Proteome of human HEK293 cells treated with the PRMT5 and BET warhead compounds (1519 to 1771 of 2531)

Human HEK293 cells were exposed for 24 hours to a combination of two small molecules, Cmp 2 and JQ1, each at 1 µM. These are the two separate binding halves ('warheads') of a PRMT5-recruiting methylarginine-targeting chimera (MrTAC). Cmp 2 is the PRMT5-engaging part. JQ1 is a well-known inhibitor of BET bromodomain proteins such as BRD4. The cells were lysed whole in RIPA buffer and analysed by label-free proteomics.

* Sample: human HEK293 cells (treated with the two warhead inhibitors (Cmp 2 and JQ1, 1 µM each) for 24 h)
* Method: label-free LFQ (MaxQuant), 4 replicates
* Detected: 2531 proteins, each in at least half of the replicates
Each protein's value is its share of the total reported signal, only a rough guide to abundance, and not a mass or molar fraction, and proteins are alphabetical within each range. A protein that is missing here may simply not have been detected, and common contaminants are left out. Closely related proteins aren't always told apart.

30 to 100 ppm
* AARS2, Alanine--tRNA ligase, mitochondrial [Q5JTZ9]
* AASS, Alpha-aminoadipic semialdehyde synthase, mitochondrial [Q9UDR5]
* ABRAXAS2, BRISC complex subunit Abraxas 2 [Q15018]
* ACADM, Medium-chain specific acyl-CoA dehydrogenase, mitochondrial [P11310]
* ACSL1, Long-chain-fatty-acid--CoA ligase 1 [P33121]
* ACSL4, Long-chain-fatty-acid--CoA ligase 4 [O60488]
* ADPGK, ADP-dependent glucokinase [Q9BRR6]
* ADRM1, Proteasomal ubiquitin receptor ADRM1 [Q16186]
* AK3, GTP:AMP phosphotransferase AK3, mitochondrial [Q9UIJ7]
* AKAP12, A-kinase anchor protein 12 [Q02952]
* ALKBH5, RNA demethylase ALKBH5 [Q6P6C2]
* ANKFY1, Rabankyrin-5 [Q9P2R3]
* ANXA11, Annexin A11 [P50995]
* AP2A2, AP-2 complex subunit alpha-2 [O94973]
* AP3S1, AP-3 complex subunit sigma-1 [Q92572]
* ARF6, ADP-ribosylation factor 6 [P62330]
* ARHGAP1, Rho GTPase-activating protein 1 [Q07960]
* ARRB2, Beta-arrestin-2 [P32121]
* ATP6AP1, V-type proton ATPase subunit S1 [Q15904]
* ATP6V1C1, V-type proton ATPase subunit C 1 [P21283]
* BCCIP, BRCA2 and CDKN1A-interacting protein [Q9P287]
* BCKDHA, 2-oxoisovalerate dehydrogenase subunit alpha, mitochondrial [P12694]
* BLVRB, Flavin reductase (NADPH) [P30043]
* BMS1, Ribosome biogenesis protein BMS1 homolog [Q14692]
* BRD2, Bromodomain-containing protein 2 [P25440]
* BRD3, Bromodomain-containing protein 3 [Q15059]
* BROX, BRO1 domain-containing protein BROX [Q5VW32]
* CA8, Carbonic anhydrase-related protein [P35219]
* CARS1, Cysteine--tRNA ligase, cytoplasmic [P49589]
* CD81, CD81 antigen [P60033]
* CDC123, Translation initiation factor eIF2 assembly protein [O75794]
* CDC27, Cell division cycle protein 27 homolog [P30260]
* CDK11B/CDK11A, Cyclin-dependent kinase 11B [P21127]
* CENPV, Centromere protein V [Q7Z7K6]
* CHCHD3, MICOS complex subunit MIC19 [Q9NX63]
* CHID1, Chitinase domain-containing protein 1 [Q9BWS9]
* CHTOP, Chromatin target of PRMT1 protein [Q9Y3Y2]
* CKMT1A, Creatine kinase U-type, mitochondrial [P12532]
* CLINT1, Clathrin interactor 1 [Q14677]
* CLPB, Mitochondrial disaggregase [Q9H078]
* CLPX, ATP-dependent clpX-like chaperone, mitochondrial [O76031]
* CMAS, N-acylneuraminate cytidylyltransferase [Q8NFW8]
* COPS7A, COP9 signalosome complex subunit 7a [Q9UBW8]
* CORO7, Coronin-7 [P57737]
* CPPED1, Serine/threonine-protein phosphatase CPPED1 [Q9BRF8]
* CPSF1, Cleavage and polyadenylation specificity factor subunit 1 [Q10570]
* CSK, Tyrosine-protein kinase CSK [P41240]
* CSNK1A1, Casein kinase I isoform alpha [P48729]
* CSNK1D, Casein kinase I isoform delta [P48730]
* CSRP1, Cysteine and glycine-rich protein 1 [P21291]
* CTSC, Dipeptidyl peptidase 1 [P53634]
* CUL2, Cullin-2 [Q13617]
* CWF19L1, CWF19-like protein 1 [Q69YN2]
* CYP51A1, Lanosterol 14-alpha demethylase [Q16850]
* DARS2, Aspartate--tRNA ligase, mitochondrial [Q6PI48]
* DCTN4, Dynactin subunit 4 [Q9UJW0]
* DDX20, Probable ATP-dependent RNA helicase DDX20 [Q9UHI6]
* DDX23, Probable ATP-dependent RNA helicase DDX23 [Q9BUQ8]
* DDX42, ATP-dependent RNA helicase DDX42 [Q86XP3]
* DERA, Deoxyribose-phosphate aldolase [Q9Y315]
* DHRS7B, Dehydrogenase/reductase SDR family member 7B [Q6IAN0]
* DHX16, Pre-mRNA-splicing factor ATP-dependent RNA helicase DHX16 [O60231]
* DHX29, ATP-dependent RNA helicase DHX29 [Q7Z478]
* DNAAF10, Dynein axonemal assembly factor 10 [Q96MX6]
* DRG2, Developmentally-regulated GTP-binding protein 2 [P55039]
* EDC3, Enhancer of mRNA-decapping protein 3 [Q96F86]
* EEA1, Early endosome antigen 1 [Q15075]
* EHD4, EH domain-containing protein 4 [Q9H223]
* EIF2B2, Translation initiation factor eIF2B subunit beta [P49770]
* EIF4A2, Eukaryotic initiation factor 4A-II [Q14240]
* EXOSC7, Exosome complex component RRP42 [Q15024]
* EXOSC8, Exosome complex component RRP43 [Q96B26]
* FAF1, FAS-associated factor 1 [Q9UNN5]
* FAF2, FAS-associated factor 2 [Q96CS3]
* FAM120A, Constitutive coactivator of PPAR-gamma-like protein 1 [Q9NZB2]
* FAM98A, Protein FAM98A [Q8NCA5]
* FECH, Ferrochelatase, mitochondrial [P22830]
* FERMT2, Fermitin family homolog 2 [Q96AC1]
* FLII, Protein flightless-1 homolog [Q13045]
* GAA, Lysosomal alpha-glucosidase [P10253]
* GABARAPL2, Gamma-aminobutyric acid receptor-associated protein-like 2 [P60520]
* GALK1, Galactokinase [P51570]
* GEMIN4, Gem-associated protein 4 [P57678]
* GHITM, Growth hormone-inducible transmembrane protein [Q9H3K2]
* GIPC1, PDZ domain-containing protein GIPC1 [O14908]
* GIT1, ARF GTPase-activating protein GIT1 [Q9Y2X7]
* GLB1, Beta-galactosidase [P16278]
* GLG1, Golgi apparatus protein 1 [Q92896]
* GMPPA, Mannose-1-phosphate guanylyltransferase regulatory subunit alpha [Q96IJ6]
* GNE, Bifunctional UDP-N-acetylglucosamine 2-epimerase/N-acetylmannosamine kinase [Q9Y223]
* GNPNAT1, Glucosamine 6-phosphate N-acetyltransferase [Q96EK6]
* GPD2, Glycerol-3-phosphate dehydrogenase, mitochondrial [P43304]
* GPX1, Glutathione peroxidase 1 [P07203]
* GSK3A, Glycogen synthase kinase-3 alpha [P49840]
* GSS, Glutathione synthetase [P48637]
* GTF3C5, General transcription factor 3C polypeptide 5 [Q9Y5Q8]
* GTPBP1, GTP-binding protein 1 [O00178]
* HDAC1, Histone deacetylase 1 [Q13547]
* HDHD5, Haloacid dehalogenase-like hydrolase domain-containing 5 [Q9BXW7]
* HP1BP3, Heterochromatin protein 1-binding protein 3 [Q5SSJ5]
* HSPA14, Heat shock 70 kDa protein 14 [Q0VDF9]
* HSPA2, Heat shock-related 70 kDa protein 2 [P54652]
* IDH2, Isocitrate dehydrogenase [NADP], mitochondrial [P48735]
* IMP3, U3 small nucleolar ribonucleoprotein protein IMP3 [Q9NV31]
* IMPDH1, Inosine-5'-monophosphate dehydrogenase 1 [P20839]
* IPO11, Importin-11 [Q9UI26]
* JMJD6, Bifunctional arginine demethylase and lysyl-hydroxylase JMJD6 [Q6NYC1]
* KDELR1/KDELR2, ER lumen protein-retaining receptor 1 [P24390]
* KDM1A, Lysine-specific histone demethylase 1A [O60341]
* KIF2C, Kinesin-like protein KIF2C [Q99661]
* KIF4A, Chromosome-associated kinesin KIF4A [O95239]
* KLC2, Kinesin light chain 2 [Q9H0B6]
* KYAT3, Kynurenine--oxoglutarate transaminase 3 [Q6YP21]
* LANCL2, LanC-like protein 2 [Q9NS86]
* LARP7, La-related protein 7 [Q4G0J3]
* LASP1, LIM and SH3 domain protein 1 [Q14847]
* LGALS3, Galectin-3 [P17931]
* LIMS1, LIM and senescent cell antigen-like-containing domain protein 1 [P48059]
* LLGL1, Lethal(2) giant larvae protein homolog 1 [Q15334]
* LMF2, Lipase maturation factor 2 [Q9BU23]
* LPCAT1, Lysophosphatidylcholine acyltransferase 1 [Q8NF37]
* LRPAP1, Alpha-2-macroglobulin receptor-associated protein [P30533]
* LRRC40, Leucine-rich repeat-containing protein 40 [Q9H9A6]
* MAIP1, m-AAA protease-interacting protein 1, mitochondrial [Q8WWC4]
* MCAT, Malonyl-CoA-acyl carrier protein transacylase, mitochondrial [Q8IVS2]
* METAP1, Methionine aminopeptidase 1 [P53582]
* MMAB, Corrinoid adenosyltransferase MMAB [Q96EY8]
* MMUT, Methylmalonyl-CoA mutase, mitochondrial [P22033]
* MRPL11, Large ribosomal subunit protein uL11m [Q9Y3B7]
* MRPL13, Large ribosomal subunit protein uL13m [Q9BYD1]
* MRPL15, Large ribosomal subunit protein uL15m [Q9P015]
* MRPL19, Large ribosomal subunit protein bL19m [P49406]
* MRPL21, Large ribosomal subunit protein bL21m [Q7Z2W9]
* MRPL22, Large ribosomal subunit protein uL22m [Q9NWU5]
* MRPL37, Large ribosomal subunit protein mL37 [Q9BZE1]
* MRPL38, Large ribosomal subunit protein mL38 [Q96DV4]
* MRPL39, Large ribosomal subunit protein mL39 [Q9NYK5]
* MRPL44, Large ribosomal subunit protein mL44 [Q9H9J2]
* MRPS7, Small ribosomal subunit protein uS7m [Q9Y2R9]
* NAGK, N-acetyl-D-glucosamine kinase [Q9UJ70]
* NCLN, BOS complex subunit NCLN [Q969V3]
* NDUFA5, NADH dehydrogenase [ubiquinone] 1 alpha subcomplex subunit 5 [Q16718]
* NDUFAF4, NADH dehydrogenase [ubiquinone] 1 alpha subcomplex assembly factor 4 [Q9P032]
* NDUFB6, NADH dehydrogenase [ubiquinone] 1 beta subcomplex subunit 6 [O95139]
* NDUFS2, NADH dehydrogenase [ubiquinone] iron-sulfur protein 2, mitochondrial [O75306]
* NENF, Neudesin [Q9UMX5]
* NIT2, Omega-amidase NIT2 [Q9NQR4]
* NKRF, NF-kappa-B-repressing factor [O15226]
* NLN, Neurolysin, mitochondrial [Q9BYT8]
* NPC1, NPC intracellular cholesterol transporter 1 [O15118]
* NSA2, Ribosome biogenesis protein NSA2 homolog [O95478]
* NTMT1, N-terminal Xaa-Pro-Lys N-methyltransferase 1 [Q9BV86]
* NUP188, Nucleoporin NUP188 [Q5SRE5]
* NUP210, Nuclear pore membrane glycoprotein 210 [Q8TEM1]
* NUP50, Nuclear pore complex protein Nup50 [Q9UKX7]
* NUP98, Nuclear pore complex protein Nup98-Nup96 [P52948]
* NXN, Nucleoredoxin [Q6DKJ4]
* OGT, UDP-N-acetylglucosamine--peptide N-acetylglucosaminyltransferase 110 kDa subunit [O15294]
* OXCT1, Succinyl-CoA:3-ketoacid coenzyme A transferase 1, mitochondrial [P55809]
* PAF1, RNA polymerase II-associated factor 1 homolog [Q8N7H5]
* PAK1IP1, p21-activated protein kinase-interacting protein 1 [Q9NWT1]
* PAK4, Serine/threonine-protein kinase PAK 4 [O96013]
* PDS5A, Sister chromatid cohesion protein PDS5 homolog A [Q29RF7]
* PDXP, Chronophin [Q96GD0]
* PGP, Glycerol-3-phosphate phosphatase [A6NDG6]
* PIGT, GPI-anchor transamidase component PIGT [Q969N2]
* PKN2, Serine/threonine-protein kinase N2 [Q16513]
* PLK1, Serine/threonine-protein kinase PLK1 [P53350]
* POLA2, DNA polymerase alpha subunit B [Q14181]
* POLD1, DNA polymerase delta catalytic subunit [P28340]
* POLR2A, DNA-directed RNA polymerase II subunit RPB1 [P24928]
* PPID, Peptidyl-prolyl cis-trans isomerase D [Q08752]
* PPM1F, Protein phosphatase 1F [P49593]
* PPP4R1, Serine/threonine-protein phosphatase 4 regulatory subunit 1 [Q8TF05]
* PPP4R3A, Serine/threonine-protein phosphatase 4 regulatory subunit 3A [Q6IN85]
* PRIM2, DNA primase large subunit [P49643]
* PRPSAP1, Phosphoribosyl pyrophosphate synthase-associated protein 1 [Q14558]
* PRRC2C, Protein PRRC2C [Q9Y520]
* PSMD5, 26S proteasome non-ATPase regulatory subunit 5 [Q16401]
* PSMD9, 26S proteasome non-ATPase regulatory subunit 9 [O00233]
* PSMG2, Proteasome assembly chaperone 2 [Q969U7]
* PSMG3, Proteasome assembly chaperone 3 [Q9BT73]
* PTGES2, Prostaglandin E synthase 2 [Q9H7Z7]
* PTRH2, Peptidyl-tRNA hydrolase 2, mitochondrial [Q9Y3E5]
* PWP2, Periodic tryptophan protein 2 homolog [Q15269]
* QDPR, Dihydropteridine reductase [P09417]
* QKI, KH domain-containing RNA-binding protein QKI [Q96PU8]
* RBBP5, Retinoblastoma-binding protein 5 [Q15291]
* RBM10, RNA-binding protein 10 [P98175]
* RBM28, RNA-binding protein 28 [Q9NW13]
* RBX1, E3 ubiquitin-protein ligase RBX1 [P62877]
* RDH11, Retinol dehydrogenase 11 [Q8TC12]
* RFC4, Replication factor C subunit 4 [P35249]
* RFC5, Replication factor C subunit 5 [P40937]
* RIDA, 2-iminobutanoate/2-iminopropanoate deaminase [P52758]
* RNMT, mRNA cap guanine-N(7) methyltransferase [O43148]
* RPAP3, RNA polymerase II-associated protein 3 [Q9H6T3]
* RPRD1B, Regulation of nuclear pre-mRNA domain-containing protein 1B [Q9NQG5]
* SACM1L, Phosphatidylinositol-3-phosphatase SAC1 [Q9NTJ5]
* SCAF8, SR-related and CTD-associated factor 8 [Q9UPN6]
* SCIN, Scinderin [Q9Y6U3]
* SEC16A, Protein transport protein Sec16A [O15027]
* SKIC3, Superkiller complex protein 3 [Q6PGP7]
* SLC12A2, Solute carrier family 12 member 2 [P55011]
* SLC25A10, Mitochondrial dicarboxylate carrier [Q9UBX3]
* SLC35A4, SLC35A4 upstream open reading frame protein [L0R6Q1]
* SLFN11, Schlafen family member 11 [Q7Z7L1]
* SLK, STE20-like serine/threonine-protein kinase [Q9H2G2]
* SMAD4, Mothers against decapentaplegic homolog 4 [Q13485]
* SMNDC1, Survival of motor neuron-related-splicing factor 30 [O75940]
* SNX1, Sorting nexin-1 [Q13596]
* SNX27, Sorting nexin-27 [Q96L92]
* SORD, Sorbitol dehydrogenase [Q00796]
* SORT1, Sortilin [Q99523]
* SREK1, Splicing regulatory glutamine/lysine-rich protein 1 [Q8WXA9]
* STK4, Serine/threonine-protein kinase 4 [Q13043]
* SUGP2, SURP and G-patch domain-containing protein 2 [Q8IX01]
* SUN2, SUN domain-containing protein 2 [Q9UH99]
* SYMPK, Symplekin [Q92797]
* TBRG4, FAST kinase domain-containing protein 4 [Q969Z0]
* TCEA1, Transcription elongation factor A protein 1 [P23193]
* TEX10, Testis-expressed protein 10 [Q9NXF1]
* THOC1, THO complex subunit 1 [Q96FV9]
* THOC3, THO complex subunit 3 [Q96J01]
* TIGAR, Fructose-2,6-bisphosphatase TIGAR [Q9NQ88]
* TIPRL, TIP41-like protein [O75663]
* TMEM43, Transmembrane protein 43 [Q9BTV4]
* TMX3, Protein disulfide-isomerase TMX3 [Q96JJ7]
* TOR1AIP2, Torsin-1A-interacting protein 2 [Q8NFQ8]
* TRIM25, E3 ubiquitin/ISG15 ligase TRIM25 [Q14258]
* TRIP12, E3 ubiquitin-protein ligase TRIP12 [Q14669]
* TRMT10C, tRNA methyltransferase 10 homolog C [Q7L0Y3]
* TRUB1, Pseudouridylate synthase TRUB1 [Q8WWH5]
* TTC1, Tetratricopeptide repeat protein 1 [Q99614]
* TUBGCP2, Gamma-tubulin complex component 2 [Q9BSJ2]
* TXLNA, Alpha-taxilin [P40222]
* TXNDC9, Thioredoxin domain-containing protein 9 [O14530]
* UBA6, Ubiquitin-like modifier-activating enzyme 6 [A0AVT1]
* UCK2, Uridine-cytidine kinase 2 [Q9BZX2]
* UHRF1, E3 ubiquitin-protein ligase UHRF1 [Q96T88]
* UPP1, Uridine phosphorylase 1 [Q16831]
* UQCRB, Cytochrome b-c1 complex subunit 7 [P14927]
* UQCRQ, Cytochrome b-c1 complex subunit 8 [O14949]
* USP10, Ubiquitin carboxyl-terminal hydrolase 10 [Q14694]
* USP11, Ubiquitin carboxyl-terminal hydrolase 11 [P51784]
* UTP15, U3 small nucleolar RNA-associated protein 15 homolog [Q8TED0]
* WDR36, WD repeat-containing protein 36 [Q8NI36]
* WDR43, WD repeat-containing protein 43 [Q15061]
* WRNIP1, ATPase WRNIP1 [Q96S55]
* YBX3, Y-box-binding protein 3 [P16989]
* YKT6, Synaptobrevin homolog YKT6 [O15498]
* ZMPSTE24, CAAX prenyl protease 1 homolog [O75844]
* ZNF326, DBIRD complex subunit ZNF326 [Q5BKZ1]